**Macaca mulatta CD248 – Endosialin**

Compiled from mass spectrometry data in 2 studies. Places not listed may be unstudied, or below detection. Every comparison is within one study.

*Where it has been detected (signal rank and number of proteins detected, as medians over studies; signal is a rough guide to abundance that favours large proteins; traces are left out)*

* cerebrospinal fluid | rank 520 of 750 (1 study)
* skin of back | rank 1700 of 5300 (1 study)
* facial skin | rank 1400 of 3400 (1 study)
* aortic arch | rank 1700 of 4800 (1 study)
* uterus | rank 2000 of 4800 (1 study)
* femoral artery | rank 1900 of 3500 (1 study)
* cecum | rank 3100 of 6500 (1 study)
* fallopian tube | rank 3100 of 6400 (1 study)
* carotid artery | rank 2700 of 4500 (1 study)
* thyroid gland | rank 3400 of 5000 (1 study)
* adrenal gland | rank 4100 of 7100 (1 study)
* lung | rank 4300 of 6200 (1 study)